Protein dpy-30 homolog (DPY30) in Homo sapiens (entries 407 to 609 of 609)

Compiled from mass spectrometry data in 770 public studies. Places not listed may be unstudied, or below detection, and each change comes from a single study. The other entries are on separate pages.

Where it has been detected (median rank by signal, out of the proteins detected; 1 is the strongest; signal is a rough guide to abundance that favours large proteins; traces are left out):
* placental villi: rank 2200 of 3200 (1 study)
* colon: rank 2700 of 4500 (4 studies, 1500 to 3300)
* BT-20 cells: rank 3100 of 6000 (2 studies, 830 to 5300)
* RC-K8 cells: rank 3500 of 7800 (1 study)
* A431/CCKBR cells: rank 2400 of 3500 (1 study)
* LS180 cells: rank 4200 of 11000 (1 study)
* liver sinusoidal endothelial cells: rank 3300 of 6800 (1 study)
* SK-HEP-1 cells: rank 2400 of 3600 (1 study)
* tonsil: rank 2400 of 3600 (2 studies, 1500 to 3300)
* CD8+ CAR-T cells: rank 3200 of 6400 (1 study)
* fibroblasts (Homo sapiens with human cytomegalovirus): rank 3300 of 6600 (1 study)
* RPTEC/TERT1 cells: rank 2600 of 4000 (1 study)
* HMC3 cells: rank 3700 of 8100 (2 studies, 1800 to 5600)
* melanoma: rank 3500 of 7400 (2 studies, 2900 to 4200)
* BJ-5ta cells: rank 3300 of 6400 (1 study)
* endothelial cells: rank 2700 of 4300 (1 study)
* A673 cells: rank 3300 of 6300 (1 study)
* hepatocytes: rank 2800 of 4500 (5 studies, 1400 to 3300)
* high-grade glioma: rank 2800 of 4600 (1 study)
* B cells: rank 3000 of 4900 (2 studies, 1600 to 4300)
* premotor cortex: rank 2600 of 3700 (1 study)
* kidney tubules: rank 3000 of 5000 (1 study)
* hippocampus: rank 2800 of 4100 (1 study)
* fibroblasts: rank 3800 of 7600 (1 study)
* HUVEC-CS cells: rank 3400 of 5900 (1 study)
* dental pulp stem cells: rank 2900 of 4400 (1 study)
* cancer-associated fibroblasts: rank 3500 of 6400 (1 study)
* MDA-MB-468 cells: rank 3700 of 6700 (3 studies, 1200 to 4100)
* K029A cells: rank 3500 of 6300 (1 study)
* exocrine pancreas parenchyma: rank 3400 of 5900 (1 study)
* HK-2 cells (Homo sapiens with Severe acute respiratory syndrome coronavirus 2): rank 3000 of 4300 (1 study)
* LM3 cells: rank 3300 of 5300 (1 study)
* ovarian clear cell carcinoma cells: rank 3600 of 6100 (1 study)
* carotid atherosclerotic plaque: rank 3000 of 4400 (1 study)
* stem cell-derived cerebral organoids: rank 3400 of 5600 (1 study)
* MAST109 cells: rank 4300 of 8700 (1 study)
* IMR-90 cells: rank 4100 of 7500 (1 study)
* iPSC-derived astrocytes (Homo sapiens with JC polyomavirus): rank 4100 of 7600 (1 study)
* patient-derived tumoroids: rank 3800 of 6600 (1 study)
* cerebral cortex: rank 3500 of 5500 (2 studies, 3200 to 3900)
* embryoid bodies: rank 4000 of 7200 (1 study)
* A549 cells (Homo sapiens with Simian adenovirus Y25 with Severe acute respiratory syndrome coronavirus 2): rank 3800 of 6400 (1 study)
* left ventricle: rank 3800 of 6100 (2 studies, 2700 to 4800)
* pelvis bone marrow: rank 3600 of 5500 (1 study)
* LM2 cells: rank 4200 of 7400 (1 study)
* D283 Med cells: rank 4800 of 9600 (1 study)
* pancreatic stroma: rank 3600 of 5300 (1 study)
* HFFF-TERT fibroblasts (Homo sapiens with human cytomegalovirus): rank 3800 of 5800 (1 study)
* A549 cells (Homo sapiens with Severe acute respiratory syndrome coronavirus 2): rank 3900 of 6000 (2 studies, 2800 to 5000)
* WM239A cells: rank 4200 of 7200 (1 study)
* choroid plexus organoids: rank 4000 of 6300 (1 study)
* iPSC-derived retinal pigment epithelium: rank 4400 of 7600 (1 study)
* cervical squamous cell carcinoma cells: rank 4100 of 6300 (1 study)
* iPSC-derived neural cells: rank 4600 of 8300 (1 study)
* HFFF-TERT fibroblasts: rank 3900 of 5700 (1 study)
* Ewing sarcoma xenograft tumors (Homo sapiens with Mus musculus): rank 3900 of 5600 (1 study)
* blastocyst: rank 4000 of 5800 (1 study)
* differentiated neural progenitor cells: rank 4000 of 5900 (1 study)
* 1BR3-hTERT cells: rank 4500 of 7400 (1 study)
* Huh7 cells (Homo sapiens with MERS coronavirus): rank 4400 of 6900 (1 study)
* HMy2.C1R cells: rank 4700 of 7700 (1 study)
* JJN-3 cells: rank 4900 of 8400 (1 study)
* metastatic pancreatic ductal adenocarcinoma tumor: rank 4500 of 7000 (1 study)
* breast: rank 4400 of 6600 (2 studies, 3700 to 5100)
* SW1463 cells: rank 5000 of 8600 (1 study)
* OCI-Ly1 cells: rank 4900 of 7900 (1 study)
* fibroblasts (Homo sapiens with Human betaherpesvirus 5): rank 4600 of 6900 (1 study)
* kidney tubular epithelial cells: rank 5500 of 9200 (1 study)
* THP-1 macrophages (Homo sapiens with Vaccinia virus): rank 4800 of 7200 (1 study)
* NCI-H929 cells: rank 5300 of 8500 (1 study)
* NALM-6 cells: rank 5200 of 8100 (1 study)
* KCNR cells: rank 5500 of 8700 (1 study)
* KBM-7 cells: rank 5200 of 7500 (1 study)
* SNU-C5 cells (Homo sapiens with Escherichia coli): rank 6300 of 9100 (1 study)

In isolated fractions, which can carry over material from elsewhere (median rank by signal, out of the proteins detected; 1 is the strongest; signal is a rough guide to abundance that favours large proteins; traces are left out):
* HL-60 cells, nucleus: rank 130 of 1900 (1 study)
* MDA-MB-231 cells, nucleus: rank 370 of 4600 (1 study)
* naive pluripotent stem cells, chromatin: rank 420 of 5600 (1 study)
* MDA-MB-231 cells, membranes: rank 390 of 4300 (1 study)
* HEK293 cells, chromatin: rank 540 of 4500 (1 study)
* HEK293 cells, nucleoplasm: rank 540 of 3400 (1 study)
* U2OS cells, nucleus: rank 700 of 3100 (1 study)
* SK-N-BE(2)-C cells, plasma membrane: rank 900 of 4900 (1 study)
* neuroblastoma xenograft, plasma membrane: rank 750 of 3300 (1 study)
* HD-MB03 cells, nucleus: rank 610 of 2200 (1 study)
* BLaER1 cells, chromatin: rank 920 of 4800 (1 study)
* SW480 cells, culture medium: rank 1000 of 5100 (1 study)
* HAP1 cells, nucleus: rank 700 of 2400 (1 study)
* HCT116 cells, cytoplasm: rank 940 of 3200 (1 study)
* SU-DHL-5 cells, chromatin: rank 960 of 3400 (1 study)
* SK-N-AS cells, plasma membrane: rank 1200 of 4400 (1 study)
* NBL-S cells, plasma membrane: rank 1400 of 4800 (1 study)

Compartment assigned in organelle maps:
* nucleus: NCI-H727 cells, Flp-In 293 cells, U2OS cells, HEK293 cells
* cytosol, including cytoskeleton (UniProt gives nucleus and Golgi): HCC827 cells, NCI-H322 cells

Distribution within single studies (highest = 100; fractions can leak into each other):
* cortical neurons 100, neural progenitor cells 58, induced pluripotent stem cells 18
* HT-29 cells 100, induced pluripotent stem cells 70, RKO cells 44
* HEL92.1.7 cells 100, SET-2 cells 84, EOL-1 cells 64, NB4 cells 63, down to OCI-AML2 cells 25
* embryonic stem cells 100, 2102Ep cells 89, foreskin fibroblasts 37
* fractions of neural stem cells: nucleus 100, whole 51, cytosol 44

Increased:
* human A673 Ewing sarcoma cells; 3D culture vs 2D adherent culture, control shGFP cells: 1.7-fold (n=3)
* human A673 Ewing sarcoma cells with doxycycline-inducible EWSR1-FLI1 shRNA; doxycycline-induced EWSR1-FLI1 knockdown vs untreated: 2.6-fold (n=3)
* chromatin fraction of human BLaER1 cells; 24 h after induction vs uninduced, both DMSO vehicle: 1.5-fold (n=3)
* surgically resected breast tissue from patients with triple-negative breast cancer; triple-negative breast tumor vs matched adjacent non-tumor tissue: 1.6-fold (n=9)
* human BT-549 breast cancer cells vs human MCF-10A breast epithelial cells; BT-549 triple-negative breast cancer cells vs non-tumorigenic MCF-10A cells: 2.2-fold (n=9)
* colon tissue from colorectal cancer patients; colorectal cancer tumor vs adjacent normal tissue: 1.8-fold (n=45)
* laser-microdissected epithelial cells from human fallopian tube lesions and high-grade serous carcinoma; invasive carcinoma vs FOXJ1-negative epithelium: 1.5-fold (n=6)
* crude chromatin fraction of human HEK293 cells; heat shock vs control: 1.8-fold (n=3)
* human HEK293 cells; MRPS31 knockout vs wild type: 1.5-fold (n=4)
* human HEK293T cells; OX40L overexpression vs wild type: quantified only in OX40L cells (n=4)
* AIFM1 complex size-exclusion fractions (100-200 kDa) of lysates from human HEK293T cells; AIFM1 knockout vs wild type: quantified only in AIFM1 KO (n=4)
* human HFF-1 foreskin fibroblasts; HCMV infection (72 h) vs mock, in wild-type cells: 1.5-fold (n=4)
* human HFF-1 foreskin fibroblasts; HCMV infection (48 h) vs mock, in ZAP knockout cells: 2.8-fold (n=4)
* human Huh7 hepatoma cells; MERS-CoV infection (24 h) vs mock: 4.4-fold (n=3)
* polysomes isolated from human Huh7 cells; poliovirus (4 h) vs mock: 5.7-fold (n=3)
* human induced pluripotent stem cells 201B7 vs human dermal fibroblasts HDF1388 in culture; iPSC 201B7 vs parental dermal fibroblasts: 3.3-fold (n=3)
* small extracellular vesicles from the supernatant of human iPSC-derived astrocytes; JC polyomavirus infection (day 21) vs mock infection: 1.5-fold (n=4)
* human K029A melanoma cells; pitavastatin (24 h) vs DMSO, in BRAF-inhibitor resistant cells: 1.7-fold (n=3)
* human KGN granulosa tumor cells; 50 µM forskolin (24 h) vs ethanol solvent control: quantified only in forskolin (n=3)
* immune cell-depleted cell pellets (tumor, hepatocyte and stromal cells) from liver tissue of patients with hepatocellular carcinoma; hepatocellular carcinoma tumor vs adjacent non-tumorous liver: 2.4-fold (n=29)
* CD14+ monocytes purified from human peripheral blood and cultured 4 h in RPMI with 5% FCS; LPS (100 ng/ml, 4 h) vs unstimulated: 2.7-fold (n=5)
* neural progenitor cells differentiated from human induced pluripotent stem cells vs human induced pluripotent stem cells; neural progenitor cells vs pluripotent stem cells: 3.3-fold (n=6)
* formalin-fixed paraffin-embedded pancreas tissue from people; acinar cell carcinoma vs normal: 1.5-fold (n=9)
* formalin-fixed paraffin-embedded pancreas tissue from people; pancreatoblastoma vs normal: 2.7-fold (n=9)
* formalin-fixed paraffin-embedded pancreas tissue from people; pancreatic ductal adenocarcinoma vs normal: 1.6-fold (n=9)
* formalin-fixed paraffin-embedded pancreas tissue from people; pancreatoblastoma vs acinar cell carcinoma: 1.7-fold (n=10)
* human PaTu-8902 pancreatic cancer cells; 5 uM brequinar (7 days) vs DMSO: 2.8-fold (n=3)
* human POE Ewing sarcoma cells with doxycycline-inducible EWSR1-FLI1 shRNA; doxycycline-induced EWSR1-FLI1 knockdown vs untreated: 2.4-fold (n=3)
* human SH-SY5Y neuroblastoma cells; retinoic acid (7 days) vs vehicle: quantified only in RA 7 d (n=3)
* human SH-SY5Y neuroblastoma cells; differentiated vs undifferentiated, wild type: 1.6-fold (n=3)
* formalin-fixed paraffin-embedded soft tissue sarcoma tumours from patients; synovial sarcoma vs undifferentiated pleomorphic sarcoma: 1.6-fold (n=8)
* PMA-differentiated human THP-1 macrophages vs human THP-1 cells; PMA-differentiated M0 macrophages vs undifferentiated THP-1 monocytes: 1.5-fold (n=3)

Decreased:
* human A549-hACE2 cells; SARS-CoV-2 infection vs mock infection, both with DMSO: 1.8-fold (n=2)
* human ASC/TERT1 adipose-derived mesenchymal stem cells carrying an empty vector; osteogenic induction for 14 days vs growth medium (day 0), mock control cells: 1.7-fold (n=3)
* primary B cells isolated from human peripheral blood and cultured; EBV infection (2 days) vs uninfected: 1.4-fold (n=3)
* primary B cells isolated from human peripheral blood and cultured; EBV infection (4 days) vs uninfected: 1.3-fold (n=3)
* primary B cells isolated from human peripheral blood and cultured; EBV infection (14 days) vs uninfected: 1.5-fold (n=3)
* human cerebral organoids derived from stem cells; day 70 vs day 0 of differentiation: 1.4-fold (n=4)
* human cerebral organoids derived from stem cells; day 120 vs day 0 of differentiation: 1.7-fold (n=4)
* human CHLA-25 Ewing sarcoma cells with doxycycline-inducible EWSR1-ERG shRNA; doxycycline-induced EWSR1-ERG knockdown vs untreated: 4-fold (n=3)
* 10-week cortical organoids differentiated from human induced pluripotent stem cells vs human induced pluripotent stem cells (UCLiOO017-A-1 line); cortical organoids (IDMA medium) vs undifferentiated iPSCs: quantified only in iPSC (n=3)
* human neural stem cells differentiated in culture for 14 days vs human neural stem cells in culture; 14 days of differentiation (PBS) vs undifferentiated: 2.2-fold (n=3)
* human HEK293 wild-type cells; hypoxia (1% O2, 1 week) vs normoxia (21% O2): 4.6-fold (n=3)
* human HEK293T cells; MG132 vs DMSO in complete medium: 1.6-fold (n=4)
* human HEK293T cells; MG132 vs DMSO in cysteine-free medium: 1.9-fold (n=4)
* human induced pluripotent stem cells undergoing hepatogenic differentiation; day 12 of hepatogenic differentiation vs day 0 undifferentiated: 2-fold (n=4)
* human induced pluripotent stem cells undergoing hepatogenic differentiation; day 12 of HC3X differentiation vs day 0 undifferentiated: 1.9-fold (n=4)
* human induced pluripotent stem cells undergoing hepatogenic differentiation; day 20 of HC3X differentiation vs day 0 undifferentiated: 2.6-fold (n=4)
* human HT-1080 fibrosarcoma cells; miR-940 overexpression vs control pre-miR transfection: 1.8-fold (n=4)
* human Huh7.5 hepatoma cells transduced with lentivirus; dengue virus 2 infection vs mock, in empty-vector control cells: 1.6-fold (n=5)
* human hiPSC-derived Ngn2-induced neurons vs human hiPSCs; Ngn2-induced neurons (18 days) vs hiPSCs: 4.1-fold (n=2)
* human iPSC-derived cells carrying doxycycline-inducible NGN2, cultured feeder-free; day 14 of neuronal induction vs undifferentiated iPSCs: 1.7-fold (n=3)
* human iPSC-derived cardiomyocytes; day 60 vs day 5 of maturation, cTnC D65A mutant: 3.1-fold (n=3)
* human Ff-I01 iPSCs differentiated into hepatocyte-like cells in 2D culture; day 13 of differentiation vs day 0 iPSCs: 1.3-fold (n=3)
* human JMSU1 bladder cancer cells; erdafitinib-resistant vs parental: 1.8-fold (n=3)
* immortalized human KM155C25 skeletal muscle satellite cells; differentiation day 4 (96 h) vs proliferating myoblasts (day -1): 1.4-fold (n=3)
* human MCF-7 breast cancer cells FACS-sorted from 3D spheroids; co-culture with neural progenitor cells vs spheroids alone: 4.9-fold (n=4)
* human MDA-MB-231 breast cancer cells; palbociclib (7 days) vs DMSO, in serum-containing medium: 1.9-fold (n=2)
* human MDA-MB-231 breast cancer cells; palbociclib (7 days) vs DMSO, serum-free medium for the last 24 h: 1.6-fold (n=3)
* human MDA-MB-231 breast cancer cells vs human MCF-10A breast epithelial cells; MDA-MB-231 triple-negative breast cancer cells vs non-tumorigenic MCF-10A cells: 3.7-fold (n=9)
* pancreatic cells differentiated in vitro from human embryonic stem cell line HUES8; day 59 duct-like organoids vs day 13 pancreatic progenitors: 1.3-fold (n=3)
* full-thickness skin biopsies from leg wounds of healthy older adults; 2 days after wounding vs 1 day after wounding: 2-fold (n=14)
* full-thickness skin biopsies from leg wounds of healthy older adults; 7 days after wounding vs 1 day after wounding: 1.3-fold (n=14)
* human SK-N-BE2 neuroblastoma cells; VZV infection (22 h) vs uninfected: 1.6-fold (n=4)
* human pluripotent stem cells differentiating into cerebral organoids; 8 days vs 0 min of differentiation: 1.5-fold (n=4)
* human SUM159 breast cancer cells; MZ1-resistant vs parental: 2.6-fold (n=4)
* culture supernatant of human THP-1 cells; TNF plus cycloheximide (4 h) vs before treatment: 3.1-fold (n=4)

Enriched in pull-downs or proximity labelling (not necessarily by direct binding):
* RIME pull-downs from human 42D enzalutamide-resistant prostate cancer cells; ARNTL pull-down vs IgG, enzalutamide-resistant 42D cells: quantified only in ARNTL 42D (n=4)
* anti-V5 pull-downs from human COV318 ovarian cancer cells; V5-CT45 pull-down vs V5 alone: quantified only in COV318 V5-CT45 (n=3)
* EdU-labelled chromatin pull-downs from human cultured cells; 1 µM EdU vs no EdU: quantified only in 1 µM EdU (n=3)
* EdU-labelled chromatin pull-downs from human cultured cells; 50 µM EdU vs no EdU: quantified only in 50 µM EdU (n=3)
* Sid-bait resin pull-downs from human cultured cells; Sid bait pull-down vs resin without bait, untreated cells: quantified only in untreated, Sid (n=3)
* Sid-bait resin pull-downs from human cultured cells; Sid bait pull-down vs resin without bait, monensin-treated cells: quantified only in monensin, Sid (n=3)
* BioID streptavidin pull-downs of BirA*-GR from human Flp-In T-REx 293 cells vs streptavidin pull-downs of BirA* control from human Flp-In T-REx 293 cells; BirA*-GR pull-down vs BirA* alone, both with dexamethasone: 5.2-fold (n=2)
* chromatin immunoprecipitates from doxycycline-induced human H9-TCF7L1 embryonic stem cells; anti-FLAG (FLAG-TCF7L1) pull-down vs IgG control: quantified only in FLAG-TCF7L1 (n=3)
* streptavidin pull-downs of biotinylated nuclear proteins from human HCT116 cells; RBM42-APEX2 pull-down vs parental control without APEX2, both etoposide-treated: quantified only in RBM42-APEX2 etoposide (n=3)
* anti-IGF2BP3 or control IgG immunoprecipitates from human HCT116 cells; anti-IGF2BP3 pull-down vs control IgG, DMSO vehicle: quantified only in IGF2BP3 DMSO (n=3)
* anti-IGF2BP3 or control IgG immunoprecipitates from human HCT116 cells; anti-IGF2BP3 pull-down vs control IgG, tunicamycin: quantified only in IGF2BP3 tunicamycin (n=3)
* anti-IGF2BP3 or control IgG immunoprecipitates from human HCT116 cells; anti-IGF2BP3 pull-down with RNase wash vs control IgG, DMSO vehicle: quantified only in IGF2BP3 DMSO RNase (n=3)
* anti-FLAG pull-downs from human HEK293 cells stably expressing FLAG-HA-tagged proteins; KAT6A wild-type pull-down vs GFP alone: quantified only in KAT6A wild-type (n=2)
* anti-FLAG pull-downs from human HEK293 cells stably expressing FLAG-HA-EPOP vs anti-FLAG pull-downs from human HEK293 cells stably expressing FLAG-HA-GFP; EPOP L40A pull-down vs GFP alone: 4.2-fold (n=4)
* anti-FLAG pull-downs from human HEK293 cells stably expressing FLAG-HA-EPOP vs anti-FLAG pull-downs from human HEK293 cells stably expressing FLAG-HA-GFP; EPOP C-terminal mutant pull-down vs GFP alone: 2.7-fold (n=4)
* endogenous immunoprecipitations from human HEK293T cells; ASH2L IP vs IgG control IP: quantified only in ASH2L IP (n=3)
* endogenous immunoprecipitations from human HEK293T cells; RBBP5 IP vs IgG control IP: quantified only in RBBP5 IP (n=3)
* endogenous immunoprecipitations from human HEK293T cells; SETD1A IP vs IgG control IP: quantified only in SETD1A IP (n=3)
* Strep-tag pull-downs from human HEK293T cell lysate with recombinant H1.2 bait vs Strep-tag pull-downs from human HEK293T cell lysate with no bait protein; H1.2 pull-down vs beads only: 3.2-fold (n=3)
* anti-FLAG pull-downs from human HEK293T cells; FLAG-Nup50 (aa 1-120) pull-down vs empty vector: 7.1-fold (n=3)
* anti-GFP pull-downs from human HEK293T cells transiently expressing GFP-fusion proteins; GFP-TRIB3 pull-down vs GFP alone: 12-fold (n=3)
* anti-GFP pull-downs from human HEK293T cells transiently expressing GFP-fusion proteins; GFP-TRIB3 C-terminal deletion pull-down vs GFP alone: 11-fold (n=3)
* immunoprecipitates from human JJN3 myeloma cells; anti-DCAF1 pull-down vs IgG pull-down, VPR08 (300)-treated cells: 2.3-fold (n=3)
* anti-IgG, anti-CXXC1 and anti-SETD1 immunoprecipitations from human multiple myeloma cells; CXXC1 pull-down vs IgG control: 48-fold (n=4)
* anti-V5 pull-downs from human OVCAR5 ovarian cancer cells; V5-CT45 pull-down vs V5 alone: quantified only in OVCAR5 V5-CT45 (n=3)
* pull-downs from nuclear and chromatin lysates of human THP-1 cells; CDK11 pull-down vs rabbit IgG, OTS964-treated cells: quantified only in CDK11 OTS964 (n=3)
* streptavidin pull-downs of BirA*-ZNF524 from nuclear extracts of human U2OS cells; BirA*-ZNF524 wild type vs BirA*-ZNF524 ZF2 mutant proximity labeling: quantified only in ZNF524 WT (n=4)
* anti-HA pull-downs of the chromatin fraction from human U2OS SPT6-AID cells; HA-RPB3 pull-down vs untagged control pull-down: 3-fold (n=3)
* anti-FLAG pull-downs from human U2OS cells overexpressing N-terminally FLAG-tagged constructs; FLAG-MRG15 wild type pull-down vs empty vector, no UV: quantified only in WT no UV (n=2)
* anti-FLAG pull-downs from human U2OS cells overexpressing N-terminally FLAG-tagged constructs; FLAG-MRG15 wild type pull-down vs empty vector, 1 h after UV: quantified only in WT UV (n=2)

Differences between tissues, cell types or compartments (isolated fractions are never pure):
* Homo sapiens; embryonal carcinoma cells vs foreskin fibroblasts: 2.6-fold higher (n=3)
* Homo sapiens CD4+ T cells; nucleus vs cytosol, resting cells: 2.3-fold higher (n=3)
* Homo sapiens; embryonic stem cells vs foreskin fibroblasts: 2.8-fold higher (n=3)
* Homo sapiens; HT-29 cells vs iPSCs: 1.3-fold higher (n=3)
* human neural stem cells; nucleus vs whole cell input: 2-fold higher (n=4)
* human neural stem cells; nucleus vs cytosol: 2.2-fold higher (n=4)
* Homo sapiens; ductal organoids vs exocrine tissue: 6.1-fold higher (n=2)
* Homo sapiens; skull vs pelvis: 1.5-fold higher (n=15)